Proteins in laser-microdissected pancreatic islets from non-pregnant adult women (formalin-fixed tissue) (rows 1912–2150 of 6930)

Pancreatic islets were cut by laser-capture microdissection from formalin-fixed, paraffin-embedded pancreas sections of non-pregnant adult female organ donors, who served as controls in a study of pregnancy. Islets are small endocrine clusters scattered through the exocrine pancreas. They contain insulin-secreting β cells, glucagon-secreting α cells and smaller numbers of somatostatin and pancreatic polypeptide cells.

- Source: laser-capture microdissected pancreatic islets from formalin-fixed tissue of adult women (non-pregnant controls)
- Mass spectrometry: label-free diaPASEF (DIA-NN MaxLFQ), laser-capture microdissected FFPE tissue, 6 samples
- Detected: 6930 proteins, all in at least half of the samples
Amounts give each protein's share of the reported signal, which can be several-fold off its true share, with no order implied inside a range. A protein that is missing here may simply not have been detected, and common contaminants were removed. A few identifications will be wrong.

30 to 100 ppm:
- AARSD1 Alanyl-tRNA editing protein Aarsd1
- ABR Active breakpoint cluster region-related protein
- ACOT13 Acyl-coenzyme A thioesterase 13
- ADCYAP1 Pituitary adenylate cyclase-activating polypeptide
- ADD1 Alpha-adducin
- ADD3 Gamma-adducin
- ADSL Adenylosuccinate lyase
- AGPAT2 1-acyl-sn-glycerol-3-phosphate acyltransferase beta
- AIMP1 Aminoacyl tRNA synthase complex-interacting multifunctional protein 1
- ANTXR2 Anthrax toxin receptor 2
- AOX1 Aldehyde oxidase
- AP1G2 AP-1 complex subunit gamma-like 2
- ARFGAP2 ADP-ribosylation factor GTPase-activating protein 2
- ARFIP2 Arfaptin-2
- ARHGAP17 Rho GTPase-activating protein 17
- ARHGEF12 Rho guanine nucleotide exchange factor 12
- ARHGEF7 Rho guanine nucleotide exchange factor 7
- ARMC8 Armadillo repeat-containing protein 8
- ATXN2L Ataxin-2-like protein
- AZGP1 Zinc-alpha-2-glycoprotein
- B2M Beta-2-microglobulin
- B3GAT3 Galactosylgalactosylxylosylprotein 3-beta-glucuronosyltransferase 3
- BNIP1 Vesicle transport protein SEC20
- BRIX1 Ribosome biogenesis protein BRX1 homolog
- C3 Complement C3
- CBFB Core-binding factor subunit beta
- CCDC124 Coiled-coil domain-containing protein 124
- CHCHD6 MICOS complex subunit MIC25
- CHD4 Chromodomain-helicase-DNA-binding protein 4
- CHMP2A Charged multivesicular body protein 2a
- CIAO2B Cytosolic iron-sulfur assembly component 2B
- CMTR1 Cap-specific mRNA (nucleoside-2'-O-)-methyltransferase 1
- CNOT1 CCR4-NOT transcription complex subunit 1
- COBLL1 Cordon-bleu protein-like 1
- COG5 Conserved oligomeric Golgi complex subunit 5
- COG8 Conserved oligomeric Golgi complex subunit 8
- COPS5 COP9 signalosome complex subunit 5
- CORO1C Coronin-1C
- CPT2 Carnitine O-palmitoyltransferase 2, mitochondrial
- CRAT Carnitine O-acetyltransferase
- CSNK1A1 Casein kinase I isoform alpha
- CSTF1 Cleavage stimulation factor subunit 1
- CUL5 Cullin-5
- DBNL Drebrin-like protein
- DBT Lipoamide acyltransferase component of branched-chain alpha-keto acid dehydrogenase complex, mitochondrial
- DDC Aromatic-L-amino-acid decarboxylase
- DNAJC19 Mitochondrial import inner membrane translocase subunit TIM14
- DPYSL3 Dihydropyrimidinase-related protein 3
- DZIP1 Cilium assembly protein DZIP1
- EIF2B2 Translation initiation factor eIF2B subunit beta
- EIF2B4 Translation initiation factor eIF2B subunit delta
- ELOC Elongin-C
- ELP1 Elongator complex protein 1
- EMC8 ER membrane protein complex subunit 8
- ENY2 Transcription and mRNA export factor ENY2
- EPM2AIP1 EPM2A-interacting protein 1
- EPS15L1 Epidermal growth factor receptor substrate 15-like 1
- ERMP1 Endoplasmic reticulum metallopeptidase 1
- ESRP1 Epithelial splicing regulatory protein 1
- EXOC2 Exocyst complex component 2
- EXOC5 Exocyst complex component 5
- F11R Junctional adhesion molecule A
- F13A1 Coagulation factor XIII A chain
- FAM91A1 Protein FAM91A1
- FBXO22 F-box only protein 22
- FDXR NADPH:adrenodoxin oxidoreductase, mitochondrial
- FHL1 Four and a half LIM domains protein 1
- FKBP9 Peptidyl-prolyl cis-trans isomerase FKBP9
- FLOT1 Flotillin-1
- FLOT2 Flotillin-2
- FSCN1 Fascin
- FTCD Formimidoyltransferase-cyclodeaminase
- GAD2 Glutamate decarboxylase 2
- GALM Galactose mutarotase
- GAMT Guanidinoacetate N-methyltransferase
- GCLM Glutamate--cysteine ligase regulatory subunit
- GDAP1 Ganglioside-induced differentiation-associated protein 1
- GHITM Growth hormone-inducible transmembrane protein
- GIMAP4 GTPase IMAP family member 4
- GNE Bifunctional UDP-N-acetylglucosamine 2-epimerase/N-acetylmannosamine kinase
- GNMT Glycine N-methyltransferase
- GOLGA2 Golgin subfamily A member 2
- GSTM1 Glutathione S-transferase Mu 1
- H1-5 Histone H1.5
- HARS2 Histidine--tRNA ligase, mitochondrial
- HBD Hemoglobin subunit delta
- HDDC2 5'-deoxynucleotidase HDDC2
- HDGFL2 Hepatoma-derived growth factor-related protein 2
- HDHD5 Haloacid dehalogenase-like hydrolase domain-containing 5
- HEBP2 Heme-binding protein 2
- HK1 Hexokinase-1
- HMGB3 High mobility group protein B3
- HS2ST1 Heparan sulfate 2-O-sulfotransferase 1
- HSD17B11 Estradiol 17-beta-dehydrogenase 11
- HSPH1 Heat shock protein 105 kDa
- HTATSF1 17S U2 SnRNP complex component HTATSF1
- IBA57 Iron-sulfur cluster assembly factor IBA57, mitochondrial
- IDE Insulin-degrading enzyme
- IGFBP5 Insulin-like growth factor-binding protein 5
- IGFBPL1 Insulin-like growth factor-binding protein-like 1
- ILK Scaffold protein ILK
- IPO9 Importin-9
- IQGAP2 Ras GTPase-activating-like protein IQGAP2
- ITGAV Integrin alpha-V
- JPT2 Jupiter microtubule associated homolog 2
- KCTD14 BTB/POZ domain-containing protein KCTD14
- KDELR1 ER lumen protein-retaining receptor 1
- KIF13B Kinesin-like protein KIF13B
- KLC4 Kinesin light chain 4
- L2HGDH L-2-hydroxyglutarate dehydrogenase, mitochondrial
- LBR Delta(14)-sterol reductase LBR
- LCMT1 Leucine carboxyl methyltransferase 1
- LDAH Lipid droplet-associated hydrolase
- LEMD2 LEM domain-containing protein 2
- LPP Lipoma-preferred partner
- LRG1 Leucine-rich alpha-2-glycoprotein
- LSR Lipolysis-stimulated lipoprotein receptor
- MAGED2 Melanoma-associated antigen D2
- MAN2A1 Alpha-mannosidase 2
- MAN2C1 Alpha-mannosidase 2C1
- MANF Mesencephalic astrocyte-derived neurotrophic factor
- MBOAT7 Membrane-bound acylglycerophosphatidylinositol O-acyltransferase MBOAT7
- MDP1 Magnesium-dependent phosphatase 1
- ME1 NADP-dependent malic enzyme
- MFN2 Mitofusin-2
- MINK1 Misshapen-like kinase 1
- MRPL13 Large ribosomal subunit protein uL13m
- MRPL19 Large ribosomal subunit protein bL19m
- MRPS28 Small ribosomal subunit protein bS1m
- MTAP S-methyl-5'-thioadenosine phosphorylase
- MTREX Exosome RNA helicase MTR4
- NAPRT Nicotinate phosphoribosyltransferase
- NCBP2 Nuclear cap-binding protein subunit 2
- NCKAP1 Nck-associated protein 1
- NCOA5 Nuclear receptor coactivator 5
- NDUFA12 NADH dehydrogenase [ubiquinone] 1 alpha subcomplex subunit 12
- NECTIN2 Nectin-2
- NHP2 H/ACA ribonucleoprotein complex subunit 2
- NSUN2 RNA cytosine C(5)-methyltransferase NSUN2
- NUDT16 U8 snoRNA-decapping enzyme
- NUP210 Nuclear pore membrane glycoprotein 210
- NUP214 Nuclear pore complex protein Nup214
- OGDHL 2-oxoglutarate dehydrogenase-like, mitochondrial
- OSGEP tRNA N6-adenosine threonylcarbamoyltransferase
- PBXIP1 Pre-B-cell leukemia transcription factor-interacting protein 1
- PCYT1A Choline-phosphate cytidylyltransferase A
- PDE12 2',5'-phosphodiesterase 12
- PDHX Pyruvate dehydrogenase protein X component, mitochondrial
- PFAS Phosphoribosylformylglycinamidine synthase
- PITRM1 Presequence protease, mitochondrial
- PKP3 Plakophilin-3
- PLEKHA6 Pleckstrin homology domain-containing family A member 6
- PLIN3 Perilipin-3
- PLS1 Plastin-1
- PMPCA Mitochondrial-processing peptidase subunit alpha
- PNP Purine nucleoside phosphorylase
- POLDIP2 Polymerase delta-interacting protein 2
- POLR2B DNA-directed RNA polymerase II subunit RPB2
- PPP1R1B Protein phosphatase 1 regulatory subunit 1B
- PPP4C Serine/threonine-protein phosphatase 4 catalytic subunit
- PPP6R1 Serine/threonine-protein phosphatase 6 regulatory subunit 1
- PRCP Lysosomal Pro-X carboxypeptidase
- PRKACA cAMP-dependent protein kinase catalytic subunit alpha
- PRKAG1 5'-AMP-activated protein kinase subunit gamma-1
- PRKAR1A cAMP-dependent protein kinase type I-alpha regulatory subunit
- PRPF4 U4/U6 small nuclear ribonucleoprotein Prp4
- PRUNE2 Protein prune homolog 2
- PTGFRN Prostaglandin F2 receptor negative regulator
- QSOX1 Sulfhydryl oxidase 1
- QTRT1 Queuine tRNA-ribosyltransferase catalytic subunit 1
- RAB33B Ras-related protein Rab-33B
- RAB3C Ras-related protein Rab-3C
- RAB3GAP2 Rab3 GTPase-activating protein non-catalytic subunit
- RABL3 Rab-like protein 3
- RAD50 DNA repair protein RAD50
- RAP1GAP2 Rap1 GTPase-activating protein 2
- RBM12 RNA-binding protein 12
- RBM17 Splicing factor 45
- RCC2 Protein RCC2
- RNPS1 RNA-binding protein with serine-rich domain 1
- RPL36A Large ribosomal subunit protein eL42
- RRM2B Ribonucleoside-diphosphate reductase subunit M2 B
- RTCA RNA 3'-terminal phosphate cyclase
- RUNDC3A RUN domain-containing protein 3A
- RWDD1 RWD domain-containing protein 1
- SDF4 45 kDa calcium-binding protein
- SEC62 Translocation protein SEC62
- SEC63 Translocation protein SEC63 homolog
- SEL1L Protein sel-1 homolog 1
- SELENOH Selenoprotein H
- SELENOT Thioredoxin reductase-like selenoprotein T
- SFXN3 Sideroflexin-3
- SIAE Sialate O-acetylesterase
- SLC37A4 Glucose-6-phosphate exchanger SLC37A4
- SLC4A4 Electrogenic sodium bicarbonate cotransporter 1
- SMAD2 Mothers against decapentaplegic homolog 2
- SMAP2 Stromal membrane-associated protein 2
- SMPD1 Sphingomyelin phosphodiesterase
- SMU1 WD40 repeat-containing protein SMU1
- SNAP25 Synaptosomal-associated protein 25
- SNRPA U1 small nuclear ribonucleoprotein A
- SNX9 Sorting nexin-9
- SON Protein SON
- SORT1 Sortilin
- SPR Sepiapterin reductase
- SSBP2 Single-stranded DNA-binding protein 2
- STBD1 Starch-binding domain-containing protein 1
- STIM1 Stromal interaction molecule 1
- STUB1 E3 ubiquitin-protein ligase CHIP
- SULT1A1 Sulfotransferase 1A1
- SUOX Sulfite oxidase, mitochondrial
- TANGO2 Transport and Golgi organization protein 2 homolog
- TBC1D9B TBC1 domain family member 9B
- TCEAL4 Transcription elongation factor A protein-like 4
- THNSL1 Threonine synthase-like 1
- TJP1 Tight junction protein 1
- TMED5 Transmembrane emp24 domain-containing protein 5
- TMEM214 Transmembrane protein 214
- TMEM263 Transmembrane protein 263
- TOM1 Target of Myb1 membrane trafficking protein
- TOP2B DNA topoisomerase 2-beta
- TPM1 Tropomyosin alpha-1 chain
- TPPP3 Tubulin polymerization-promoting protein family member 3
- TPR Nucleoprotein TPR
- TST Thiosulfate sulfurtransferase
- TUBG1 Tubulin gamma-1 chain
- TXNRD2 Thioredoxin reductase 2, mitochondrial
- USP39 Ubiquitin carboxyl-terminal hydrolase 39
- VAC14 Protein VAC14 homolog
- VBP1 Prefoldin subunit 3
- VCAN Versican core protein
- VIL1 Villin-1
- VPS4A Vacuolar protein sorting-associated protein 4A
- VTA1 Vacuolar protein sorting-associated protein VTA1 homolog
- WASHC5 WASH complex subunit 5
- WDR36 WD repeat-containing protein 36
- ZNF22 Zinc finger protein 22
- ZNF326 DBIRD complex subunit ZNF326
- ZRANB2 Zinc finger Ran-binding domain-containing protein 2